## SULF2 (sulfatase 2) in Equus caballus

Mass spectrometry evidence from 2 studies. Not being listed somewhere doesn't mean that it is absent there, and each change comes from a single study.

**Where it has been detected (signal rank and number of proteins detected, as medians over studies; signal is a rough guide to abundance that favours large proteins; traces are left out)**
* articular cartilage — #1700 of 3000 (1 study)
* right ventricle — #2200 of 4600 (1 study)
* left ventricle — #2600 of 4500 (1 study)
* right atrium — #3000 of 4800 (1 study)
* left atrium — #3000 of 4500 (1 study)